== Rattus norvegicus Inward rectifier potassium channel 4 (Kcnj4) [P52190] ==

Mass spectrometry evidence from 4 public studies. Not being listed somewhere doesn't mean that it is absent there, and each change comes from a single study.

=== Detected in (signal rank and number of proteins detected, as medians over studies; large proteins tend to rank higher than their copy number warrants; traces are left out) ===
- lateral septum [#2400 of 3800 (1 study)]
- hippocampus [#4400 of 8500 (2 studies, 3800 to 5000)]
- frontal cortex [#4500 of 6700 (1 study)]